**AXL receptor protein-tyrosine kinase, Sus scrofa**

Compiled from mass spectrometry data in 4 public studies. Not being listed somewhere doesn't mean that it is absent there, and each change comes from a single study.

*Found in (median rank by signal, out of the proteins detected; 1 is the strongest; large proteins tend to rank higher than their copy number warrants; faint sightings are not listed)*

- anterior pituitary cells  #520 of 6400 (1 study)
- cerebrospinal fluid  #490 of 740 (1 study)
- blood plasma  #640 of 1000 (1 study)
- granulosa cells  #1500 of 3100 (1 study)